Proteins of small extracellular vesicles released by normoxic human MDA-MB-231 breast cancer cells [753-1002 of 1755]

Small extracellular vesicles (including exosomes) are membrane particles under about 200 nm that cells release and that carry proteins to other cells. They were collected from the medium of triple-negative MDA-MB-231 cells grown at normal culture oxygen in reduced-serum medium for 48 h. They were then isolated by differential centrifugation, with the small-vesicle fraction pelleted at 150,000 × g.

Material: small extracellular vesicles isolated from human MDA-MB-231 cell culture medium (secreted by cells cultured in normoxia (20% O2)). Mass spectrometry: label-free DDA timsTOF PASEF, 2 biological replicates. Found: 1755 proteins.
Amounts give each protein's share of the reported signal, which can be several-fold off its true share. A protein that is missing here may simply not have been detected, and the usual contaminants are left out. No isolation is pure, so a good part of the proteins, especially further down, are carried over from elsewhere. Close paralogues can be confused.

- RAB23, Ras-related protein Rab-23 [78 ppm, usual location: cell membrane and cytoplasm]
- PRMT1, Protein arginine N-methyltransferase 1 [78 ppm, usual location: nucleus and nucleoplasm]
- LASP1, LIM and SH3 domain protein 1 [78 ppm, usual location: cytoplasm and cell cortex]
- WDR77, Methylosome protein WDR77 [78 ppm, usual location: nucleus and cytoplasm]
- EPCAM, Epithelial cell adhesion molecule [78 ppm, usual location: lateral cell membrane and cell junction]
- PRKCA, Protein kinase C alpha type [77 ppm, usual location: cytoplasm and cell membrane]
- EHD4, EH domain-containing protein 4 [77 ppm, usual location: early endosome membrane and recycling endosome membrane]
- RAB2A, Ras-related protein Rab-2A [77 ppm, usual location: endoplasmic reticulum and melanosome]
- MIF, Macrophage migration inhibitory factor [77 ppm, usual location: secreted and cytoplasm]
- PPP2R1A, Serine/threonine-protein phosphatase 2A 65 kDa regulatory subunit A alpha isoform [77 ppm, usual location: cytoplasm and nucleus]
- EHD1, EH domain-containing protein 1 [77 ppm, usual location: recycling endosome membrane and early endosome membrane]
- PLCD3, 1-phosphatidylinositol 4,5-bisphosphate phosphodiesterase delta-3 [77 ppm, usual location: membrane and cytoplasm]
- ATP6V0D1, V-type proton ATPase subunit d 1 [76 ppm, usual location: membrane and lysosome]
- ARCN1, Coatomer subunit delta [76 ppm, usual location: cytoplasm and Golgi]
- CD99L2, CD99 antigen-like protein 2 [76 ppm, usual location: cell membrane and cell junction]
- SPPL2A, Signal peptide peptidase-like 2A [76 ppm, found in 1 of 2, usual location: late endosome membrane and lysosome]
- PTPN23, Tyrosine-protein phosphatase non-receptor type 23 [76 ppm, usual location: nucleus and cytoplasm]
- NIBAN2, Protein Niban 2 [75 ppm, usual location: cytoplasm and cytosol]
- GSPT1, Eukaryotic peptide chain release factor GTP-binding subunit ERF3A [75 ppm]
- KIF14, Kinesin-like protein KIF14 [74 ppm, usual location: nucleus and cytoplasm]
- ACTR1A, Alpha-centractin [74 ppm, usual location: cytoplasm and cytoskeleton]
- GIPC1, PDZ domain-containing protein GIPC1 [74 ppm, usual location: cytoplasm and membrane]
- EIF2S2, Eukaryotic translation initiation factor 2 subunit 2 [74 ppm, usual location: cytoplasm and cytosol]
- JAK1, Tyrosine-protein kinase JAK1 [74 ppm, usual location: endomembrane system]
- TPM3, Tropomyosin alpha-3 chain [73 ppm, usual location: cytoplasm and cytoskeleton]
- FKBP4, Peptidyl-prolyl cis-trans isomerase FKBP4 [73 ppm, usual location: cytoplasm and cytosol]
- HK1, Hexokinase-1 [73 ppm, usual location: mitochondrion and cytoplasm]
- LUC7L, Putative RNA-binding protein Luc7-like 1 [73 ppm]
- HNRNPA3, Heterogeneous nuclear ribonucleoprotein A3 [73 ppm, usual location: nucleus]
- MAP1LC3B2/MAP1LC3B, Microtubule-associated protein 1 light chain 3 beta 2 [73 ppm, usual location: cytoplasmic vesicle and autophagosome membrane]
- SDC1, Syndecan-1 [73 ppm, usual location: membrane and secreted]
- TGM2, Protein-glutamine gamma-glutamyltransferase 2 [72 ppm, usual location: cytoplasm and cytosol]
- ARHGDIB, Rho GDP-dissociation inhibitor 2 [72 ppm, usual location: cytoplasm and cytosol]
- UBE2M, NEDD8-conjugating enzyme Ubc12 [72 ppm]
- SCRN1, Secernin-1 [72 ppm, usual location: cytoplasm]
- PYGL, Glycogen phosphorylase, liver form [71 ppm, usual location: cytoplasm and cytosol]
- GOT2, Aspartate aminotransferase, mitochondrial [71 ppm, usual location: mitochondrion and cell membrane]
- SYPL1, Synaptophysin-like protein 1 [71 ppm, usual location: cytoplasmic vesicle membrane and melanosome]
- FAM171A1, Protein FAM171A1 [70 ppm, usual location: cell membrane]
- RPL36, Large ribosomal subunit protein eL36 [70 ppm, found in 1 of 2, usual location: cytoplasm and cytosol]
- SMURF2, E3 ubiquitin-protein ligase SMURF2 [70 ppm, usual location: nucleus and cytoplasm]
- CAPG, Macrophage-capping protein [70 ppm, usual location: nucleus and cytoplasm]
- PKP2, Plakophilin-2 [70 ppm, usual location: nucleus and cell junction]
- TUBB6, Tubulin beta-6 chain [70 ppm, usual location: cytoplasm and cytoskeleton]
- OLA1, Obg-like ATPase 1 [69 ppm, usual location: cytoplasm and nucleus]
- SEPTIN11, Septin-11 [69 ppm, usual location: cytoplasm and cytoskeleton]
- STEAP1, STEAP1 protein [69 ppm, usual location: endosome membrane and cell membrane]
- COPB2, Coatomer subunit beta' [69 ppm, usual location: cytoplasm and cytosol]
- OCLN, Occludin [68 ppm, usual location: cell membrane and cell junction]
- PABPC4, Polyadenylate-binding protein 4 [68 ppm, usual location: cytoplasm]
- RALY, RNA-binding protein Raly [68 ppm, usual location: nucleus]
- DYNC1LI1, Cytoplasmic dynein 1 light intermediate chain 1 [67 ppm, usual location: cytoplasm and chromosome]
- CTNNA1, Catenin alpha-1 [66 ppm, usual location: cytoplasm and cytoskeleton]
- WWP2, NEDD4-like E3 ubiquitin-protein ligase WWP2 [66 ppm, found in 1 of 2, usual location: nucleus]
- GCN1, Stalled ribosome sensor GCN1 [65 ppm, usual location: cytoplasm]
- CYRIB, CYFIP-related Rac1 interactor B [65 ppm, usual location: membrane and mitochondrion]
- DLAT, Dihydrolipoyllysine-residue acetyltransferase component of pyruvate dehydrogenase complex, mitochondrial [65 ppm, usual location: mitochondrion]
- PTPRK, Receptor-type tyrosine-protein phosphatase kappa [65 ppm, usual location: cell junction and adherens junction]
- EIF3E, Eukaryotic translation initiation factor 3 subunit E [65 ppm, usual location: cytoplasm and nucleus]
- RSL1D1, Ribosomal L1 domain-containing protein 1 [64 ppm, usual location: nucleus and nucleolus]
- SERPINB2, Plasminogen activator inhibitor 2 [64 ppm, usual location: cytoplasm and secreted]
- PRNP, Major prion protein [64 ppm, usual location: cell membrane and Golgi]
- ZC3HAV1, Zinc finger CCCH-type antiviral protein 1 [63 ppm, usual location: cytoplasm and nucleus]
- SLC39A10, Zinc transporter ZIP10 [63 ppm, usual location: cell membrane and apical cell membrane]
- C2CD2L, Phospholipid transfer protein C2CD2L [63 ppm, found in 1 of 2, usual location: endoplasmic reticulum and cell membrane]
- MOB1A/MOB1B, MOB kinase activator 1A [63 ppm]
- NOP56, Nucleolar protein 56 [62 ppm, usual location: nucleus and nucleolus]
- CIB1, Calcium and integrin-binding protein 1 [62 ppm, usual location: membrane and cell membrane]
- SNRPF, Small nuclear ribonucleoprotein F [62 ppm, usual location: cytoplasm and cytosol]
- COX5B, Cytochrome c oxidase subunit 5B, mitochondrial [62 ppm, usual location: mitochondrion]
- CAPN2, Calpain-2 catalytic subunit [62 ppm, usual location: cytoplasm and cell membrane]
- CS, Citrate synthase, mitochondrial [62 ppm, usual location: mitochondrion]
- SFXN1, Sideroflexin-1 [62 ppm, usual location: mitochondrion]
- SNRNP200, U5 small nuclear ribonucleoprotein 200 kDa helicase [62 ppm, usual location: nucleus]
- ELOC, Elongin-C [62 ppm, usual location: nucleus]
- GJA1, Gap junction alpha-1 protein [61 ppm, found in 1 of 2, usual location: cell membrane and cell junction]
- SSB, Lupus La protein [61 ppm, usual location: nucleus]
- ADGRG6, Adhesion G-protein coupled receptor G6 [60 ppm, usual location: cell membrane]
- NSF, Vesicle-fusing ATPase [60 ppm, usual location: cytoplasm]
- FMNL1, Formin-like protein 1 [60 ppm, usual location: cytoplasm and cell membrane]
- TM9SF2, Transmembrane 9 superfamily member 2 [60 ppm, usual location: endosome membrane and Golgi]
- RNPEP, Aminopeptidase B [59 ppm, usual location: secreted]
- TMEM237, Transmembrane protein 237 [59 ppm, usual location: membrane and cell projection]
- PLS3, Plastin-3 [59 ppm, usual location: cytoplasm]
- FAM234A, Protein FAM234A [58 ppm, usual location: membrane]
- FDPS, Farnesyl pyrophosphate synthase [58 ppm, found in 1 of 2, usual location: cytoplasm]
- PLD3, 5'-3' exonuclease PLD3 [58 ppm, usual location: endoplasmic reticulum and lysosome]
- PLAT, Tissue-type plasminogen activator [58 ppm, usual location: secreted and extracellular space]
- PSMC5, 26S proteasome regulatory subunit 8 [58 ppm, usual location: cytoplasm and nucleus]
- GPI, Glucose-6-phosphate isomerase [57 ppm, usual location: cytoplasm and secreted]
- PPP2CA, Serine/threonine-protein phosphatase 2A catalytic subunit alpha isoform [57 ppm, usual location: cytoplasm and nucleus]
- ERO1A, ERO1-like protein alpha [57 ppm, usual location: endoplasmic reticulum and Golgi]
- PSMD4, 26S proteasome non-ATPase regulatory subunit 4 [56 ppm]
- DHX15, ATP-dependent RNA helicase DHX15 [56 ppm, usual location: nucleus and nucleolus]
- PTPRJ, Receptor-type tyrosine-protein phosphatase eta [56 ppm, usual location: cell membrane and cell projection]
- ARPC2, Actin-related protein 2/3 complex subunit 2 [56 ppm, usual location: cytoplasm and cytoskeleton]
- ERLIN1, Erlin-1 [55 ppm, usual location: endoplasmic reticulum]
- PHLDA2, Pleckstrin homology-like domain family A member 2 [55 ppm, usual location: cytoplasm and membrane]
- UBA1, Ubiquitin-like modifier-activating enzyme 1 [55 ppm, usual location: cytoplasm and mitochondrion]
- CACYBP, Calcyclin-binding protein [55 ppm, usual location: nucleus and cytoplasm]
- RPS10, Small ribosomal subunit protein eS10 [55 ppm, usual location: cytoplasm and nucleus]
- FZD7, Frizzled-7 [55 ppm, usual location: cell membrane and endosome membrane]
- DNAJB1, DnaJ homolog subfamily B member 1 [55 ppm, usual location: cytoplasm and nucleus]
- TIE1, Tyrosine-protein kinase receptor Tie-1 [55 ppm, usual location: cell membrane]
- CD40, Tumor necrosis factor receptor superfamily member 5 [55 ppm, usual location: cell membrane and secreted]
- PPP2R2A, Serine/threonine-protein phosphatase 2A 55 kDa regulatory subunit B alpha isoform [55 ppm]
- ACO2, Aconitate hydratase, mitochondrial [54 ppm, usual location: mitochondrion]
- GBE1, 1,4-alpha-glucan-branching enzyme [54 ppm]
- NANS, N-acetylneuraminate-9-phosphate synthase [54 ppm]
- CSTB, Cystatin-B [54 ppm, found in 1 of 2, usual location: cytoplasm and nucleus]
- PTRH2, Peptidyl-tRNA hydrolase 2, mitochondrial [54 ppm, usual location: mitochondrion]
- STAMBP, STAM-binding protein [54 ppm, usual location: nucleus and membrane]
- CAPNS1, Calpain small subunit 1 [54 ppm, found in 1 of 2, usual location: cytoplasm and cell membrane]
- PA2G4, Proliferation-associated protein 2G4 [54 ppm, usual location: cytoplasm and nucleus]
- ADAMTS1, A disintegrin and metalloproteinase with thrombospondin motifs 1 [54 ppm, usual location: secreted and extracellular space]
- ITGA1, Integrin alpha-1 [54 ppm, found in 1 of 2, usual location: membrane]
- RAB9A, Ras-related protein Rab-9A [53 ppm, usual location: cell membrane and endoplasmic reticulum]
- TNPO1, Transportin-1 [53 ppm, usual location: cytoplasm and nucleus]
- RCC2, Protein RCC2 [53 ppm, usual location: nucleus and nucleolus]
- SRPK1, SRSF protein kinase 1 [53 ppm, usual location: cytoplasm and nucleus]
- RAB39A, Ras-related protein Rab-39A [53 ppm, usual location: cell membrane and cytoplasmic vesicle]
- UBE2D3, Ubiquitin-conjugating enzyme E2 D3 [52 ppm, usual location: cell membrane and endosome membrane]
- DNMBP, Dynamin-binding protein [52 ppm, found in 1 of 2, usual location: cytoplasm and Golgi]
- AMY2B/AMY1A/AMY1C/…, Alpha-amylase 2B [52 ppm, usual location: secreted]
- NOTCH2, Neurogenic locus notch homolog protein 2 [52 ppm, usual location: cell membrane and nucleus]
- AARS1, Alanine--tRNA ligase, cytoplasmic [52 ppm, usual location: cytoplasm and nucleus]
- GNAI1, Guanine nucleotide-binding protein G(i) subunit alpha-1 [52 ppm, usual location: nucleus and cytoplasm]
- SPRY4, Protein sprouty homolog 4 [52 ppm, found in 1 of 2, usual location: cytoplasm and cell projection]
- EIF1AX/EIF1AY, Eukaryotic translation initiation factor 1A, X-chromosomal [52 ppm, usual location: cytoplasm]
- C1QBP, Complement component 1 Q subcomponent-binding protein, mitochondrial [52 ppm, usual location: mitochondrion and nucleus]
- PRPF19, Pre-mRNA-processing factor 19 [52 ppm, usual location: nucleus and nucleoplasm]
- ACTL6A, Actin-like protein 6A [52 ppm, usual location: nucleus]
- CYB5R3, NADH-cytochrome b5 reductase 3 [52 ppm, usual location: endoplasmic reticulum and mitochondrion]
- ATP6V1A, V-type proton ATPase catalytic subunit A [52 ppm, usual location: cytoplasm and cytosol]
- APRT, Adenine phosphoribosyltransferase [51 ppm, usual location: cytoplasm]
- PTPRA, Receptor-type tyrosine-protein phosphatase alpha [51 ppm, usual location: cell membrane and cell junction]
- SUPT16H, FACT complex subunit SPT16 [51 ppm, usual location: nucleus and chromosome]
- DYNLRB1/DYNLRB2, Dynein light chain roadblock-type 1 [51 ppm, usual location: cytoplasm and cytoskeleton]
- DDX3X/DDX3Y, ATP-dependent RNA helicase DDX3X [51 ppm, usual location: cell membrane and nucleus]
- TAOK3, Serine/threonine-protein kinase TAO3 [51 ppm, usual location: cytoplasm and cell membrane]
- VPS25, Vacuolar protein-sorting-associated protein 25 [51 ppm, usual location: cytoplasm and endosome membrane]
- SRP14, Signal recognition particle 14 kDa protein [51 ppm, usual location: cytoplasm]
- DDX39B, Spliceosome RNA helicase DDX39B [51 ppm, usual location: nucleus and cytoplasm]
- FAT1, Protocadherin Fat 1 [50 ppm, usual location: cell membrane and nucleus]
- ACAT2, Acetyl-CoA acetyltransferase, cytosolic [50 ppm, usual location: cytoplasm and cytosol]
- WDR64, WD repeat-containing protein 64 [50 ppm, found in 1 of 2]
- RHOB, Rho-related GTP-binding protein RhoB [50 ppm, usual location: late endosome membrane and cell membrane]
- SMC2, Structural maintenance of chromosomes protein 2 [50 ppm, usual location: nucleus and cytoplasm]
- TOMM34, Mitochondrial import receptor subunit TOM34 [50 ppm, usual location: cytoplasm and mitochondrion]
- STXBP1, Syntaxin-binding protein 1 [50 ppm, usual location: cytoplasm and cytosol]
- SERPINH1, Serpin H1 [50 ppm, found in 1 of 2, usual location: endoplasmic reticulum]
- PRPS2, Ribose-phosphate pyrophosphokinase 2 [50 ppm, found in 1 of 2]
- PLXNA2/PLXNA4, Plexin-A2 [50 ppm, usual location: cell membrane]
- CTPS1, CTP synthase 1 [49 ppm, usual location: cytoplasm and cytosol]
- RNF13, E3 ubiquitin-protein ligase RNF13 [49 ppm, found in 1 of 2, usual location: endoplasmic reticulum and late endosome membrane]
- PIP4K2A, Phosphatidylinositol 5-phosphate 4-kinase type-2 alpha [49 ppm, usual location: cell membrane and nucleus]
- CSNK1G3/CSNK1G1, Casein kinase I isoform gamma-3 [49 ppm, usual location: cytoplasm]
- ABCF1, ATP-binding cassette sub-family F member 1 [49 ppm, usual location: cytoplasm and nucleus]
- SLC16A7, Monocarboxylate transporter 2 [48 ppm, usual location: cell membrane and basolateral cell membrane]
- HADHB, Trifunctional enzyme subunit beta, mitochondrial [48 ppm, usual location: mitochondrion and endoplasmic reticulum]
- HNRNPUL1, Heterogeneous nuclear ribonucleoprotein U-like protein 1 [48 ppm, usual location: nucleus]
- ADRB2, Beta-2 adrenergic receptor [48 ppm, usual location: cell membrane and early endosome]
- SNRPG/SNRPGP15, Small nuclear ribonucleoprotein G [48 ppm, usual location: cytoplasm and cytosol]
- ADH5, Alcohol dehydrogenase class-3 [48 ppm, usual location: cytoplasm]
- FMNL2, Formin-like protein 2 [48 ppm, usual location: cytoplasm]
- SLC25A6, ADP/ATP translocase 3 [48 ppm, found in 1 of 2, usual location: mitochondrion and membrane]
- MCM2, DNA replication licensing factor MCM2 [47 ppm, usual location: nucleus and chromosome]
- CHIC2/CHIC1, Cysteine-rich hydrophobic domain-containing protein 2 [47 ppm, usual location: cell membrane and cytoplasmic vesicle]
- MBLAC2, Acyl-coenzyme A thioesterase MBLAC2 [47 ppm, usual location: endoplasmic reticulum and cell membrane]
- PAFAH1B1, Platelet-activating factor acetylhydrolase IB subunit beta [47 ppm, usual location: cytoplasm and cytoskeleton]
- AGTRAP, Type-1 angiotensin II receptor-associated protein [47 ppm, usual location: endoplasmic reticulum and Golgi]
- CLIC4, Chloride intracellular channel protein 4 [47 ppm, usual location: cytoplasm and cytoskeleton]
- EIF3F, Eukaryotic translation initiation factor 3 subunit F [46 ppm, usual location: cytoplasm]
- TMEM109, Voltage-gated monoatomic cation channel TMEM109 [46 ppm, usual location: nucleus and endoplasmic reticulum]
- EVI2B, Protein EVI2B [46 ppm, usual location: membrane]
- CSDE1, Cold shock domain-containing protein E1 [46 ppm, usual location: cytoplasm and stress granule]
- LGALS8, Galectin-8 [46 ppm, usual location: cytoplasmic vesicle and cytoplasm]
- BUB3, Mitotic checkpoint protein BUB3 [46 ppm, usual location: nucleus and chromosome]
- SRM, Spermidine synthase [45 ppm]
- UCHL3, Ubiquitin carboxyl-terminal hydrolase isozyme L3 [45 ppm, usual location: cytoplasm]
- PTPRG, Receptor-type tyrosine-protein phosphatase gamma [45 ppm, usual location: membrane]
- PSEN1, Presenilin-1 [45 ppm, usual location: endoplasmic reticulum and Golgi]
- PPA1, Inorganic pyrophosphatase [44 ppm, usual location: cytoplasm]
- RAB8B, Ras-related protein Rab-8B [44 ppm, found in 1 of 2, usual location: cell membrane and cytoplasmic vesicle]
- MELTF, Melanotransferrin [44 ppm, usual location: cell membrane]
- NAT10, RNA cytidine acetyltransferase [44 ppm, found in 1 of 2, usual location: nucleus and nucleolus]
- RGS19, Regulator of G-protein signaling 19 [44 ppm, usual location: membrane]
- RPLP2, Large ribosomal subunit protein P2 [44 ppm, found in 1 of 2]
- NOTCH1, Neurogenic locus notch homolog protein 1 [44 ppm, usual location: cell membrane and late endosome membrane]
- PCMT1, Protein-L-isoaspartate(D-aspartate) O-methyltransferase [43 ppm, usual location: cytoplasm and cytosol]
- H2AC6/H2AC25/H2AC4, Histone H2A type 1-C [43 ppm, found in 1 of 2, usual location: nucleus and chromosome]
- PIP4P1, Type 1 phosphatidylinositol 4,5-bisphosphate 4-phosphatase [43 ppm, usual location: late endosome membrane and lysosome]
- COL6A1, Collagen alpha-1(VI) chain [43 ppm, usual location: secreted and extracellular space]
- TNFRSF10D, Tumor necrosis factor receptor superfamily member 10D [43 ppm, found in 1 of 2, usual location: membrane]
- RTCB, RNA-splicing ligase RtcB homolog [43 ppm, usual location: nucleus and cytoplasm]
- KRAS, GTPase KRas [43 ppm, usual location: cell membrane and endomembrane system]
- GPC1, Glypican-1 [43 ppm, usual location: cell membrane and endosome]
- SNX17, Sorting nexin-17 [43 ppm, found in 1 of 2, usual location: cytoplasm and early endosome]
- HEXB, Beta-hexosaminidase subunit beta [42 ppm, usual location: lysosome and cytoplasmic vesicle]
- CRYZ, Quinone oxidoreductase [42 ppm, usual location: cytoplasm]
- HARS1, Histidine--tRNA ligase, cytoplasmic [42 ppm, usual location: cytoplasm]
- EFTUD2, 116 kDa U5 small nuclear ribonucleoprotein component [42 ppm, usual location: nucleus]
- NEDD4, E3 ubiquitin-protein ligase NEDD4 [42 ppm, found in 1 of 2, usual location: cytoplasm and nucleus]
- KRT8, Keratin, type II cytoskeletal 8 [42 ppm, found in 1 of 2, usual location: cytoplasm and nucleus]
- DYNLL1, Dynein light chain 1, cytoplasmic [42 ppm, usual location: cytoplasm and cytoskeleton]
- APLP2, Amyloid beta precursor like protein 2 [42 ppm, usual location: cell membrane and nucleus]
- SF3B1, Splicing factor 3B subunit 1 [41 ppm, usual location: nucleus]
- ARHGAP1, Rho GTPase-activating protein 1 [41 ppm, usual location: cytoplasm]
- DYNC1I2, Cytoplasmic dynein 1 intermediate chain 2 [41 ppm, usual location: cytoplasm and cytoskeleton]
- TFPI, Tissue factor pathway inhibitor [41 ppm, usual location: secreted and microsome membrane]
- GOT1, Aspartate aminotransferase, cytoplasmic [41 ppm, usual location: cytoplasm]
- NIBAN1, Protein Niban 1 [41 ppm, usual location: cytoplasm and membrane]
- HNRNPL, Heterogeneous nuclear ribonucleoprotein L [41 ppm, usual location: nucleus and nucleoplasm]
- PRMT5, Protein arginine N-methyltransferase 5 [41 ppm, usual location: cytoplasm and nucleus]
- TFAM, Transcription factor A, mitochondrial [41 ppm, found in 1 of 2, usual location: mitochondrion]
- SLC35F2, Solute carrier family 35 member F2 [41 ppm, usual location: membrane]
- ATP2C1, Calcium-transporting ATPase type 2C member 1 [41 ppm, usual location: Golgi]
- HRH1, Histamine H1 receptor [41 ppm, found in 1 of 2, usual location: cell membrane]
- SNX18, Sorting nexin-18 [41 ppm, usual location: endomembrane system and endosome membrane]
- SNX9, Sorting nexin-9 [40 ppm, usual location: cytoplasmic vesicle membrane and cell membrane]
- MCM7, DNA replication licensing factor MCM7 [40 ppm, usual location: nucleus and chromosome]
- TGOLN2, Trans-Golgi network integral membrane protein 2 [40 ppm, found in 1 of 2, usual location: cell membrane and Golgi]
- DLG1, Disks large homolog 1 [40 ppm, usual location: cell membrane and basolateral cell membrane]
- QARS1, Glutamine--tRNA ligase [40 ppm, usual location: cytoplasm and cytosol]
- SH3BP4, SH3 domain-binding protein 4 [40 ppm, usual location: membrane and clathrin-coated pit]
- SAR1A, Small COPII coat GTPase SAR1A [39 ppm, found in 1 of 2, usual location: endoplasmic reticulum and Golgi]
- MBOAT7, Membrane-bound acylglycerophosphatidylinositol O-acyltransferase MBOAT7 [39 ppm, usual location: endoplasmic reticulum]
- TOR1B, Torsin-1B [39 ppm, usual location: endoplasmic reticulum and nucleus]
- PI4K2A, Phosphatidylinositol 4-kinase type 2-alpha [39 ppm, usual location: Golgi and membrane raft]
- LNPEP, Leucyl-cystinyl aminopeptidase [39 ppm, usual location: cell membrane and secreted]
- EBNA1BP2, Probable rRNA-processing protein EBP2 [39 ppm, usual location: nucleus and nucleolus]
- SLC7A2, Cationic amino acid transporter 2 [39 ppm, found in 1 of 2, usual location: cell membrane]
- BRI3, Membrane protein BRI3 [39 ppm, usual location: lysosome and cytoplasm]
- DBN1, Drebrin [39 ppm, found in 1 of 2, usual location: cytoplasm and cell projection]
- RDH11, Retinol dehydrogenase 11 [39 ppm, usual location: endoplasmic reticulum]
- MVB12B, Multivesicular body subunit 12B [38 ppm, usual location: endosome and late endosome membrane]
- CACNA2D1, Voltage-dependent calcium channel subunit alpha-2/delta-1 [38 ppm, usual location: membrane and cell membrane]
- EIF4G1, Eukaryotic translation initiation factor 4 gamma 1 [38 ppm, found in 1 of 2, usual location: cytoplasm and nucleus]
- MYDGF, Myeloid-derived growth factor [38 ppm, usual location: secreted and endoplasmic reticulum]
- GNAQ, Guanine nucleotide-binding protein G(q) subunit alpha [38 ppm, usual location: cell membrane and Golgi]
- NCEH1, Neutral cholesterol ester hydrolase 1 [38 ppm, usual location: cell membrane and microsome]
- HABP2, Factor VII-activating protease [38 ppm, found in 1 of 2, usual location: secreted]
- PTPN11, Tyrosine-protein phosphatase non-receptor type 11 [37 ppm, usual location: cytoplasm and nucleus]
- RBM39, RNA-binding protein 39 [37 ppm, usual location: nucleus]
- JAG1, Protein jagged-1 [37 ppm, found in 1 of 2, usual location: membrane and cell membrane]
- SLC35F6, Solute carrier family 35 member F6 [37 ppm, found in 1 of 2, usual location: mitochondrion and lysosome]
- PTGES3, Prostaglandin E synthase 3 [37 ppm, found in 1 of 2, usual location: cytoplasm]
- TJP2, Tight junction protein 2 [37 ppm, usual location: cell junction and adherens junction]
- FARP1, FERM, ARHGEF and pleckstrin domain-containing protein 1 [37 ppm, usual location: cell membrane and synapse]
- PDLIM7, PDZ and LIM domain protein 7 [36 ppm, usual location: cytoplasm and cytoskeleton]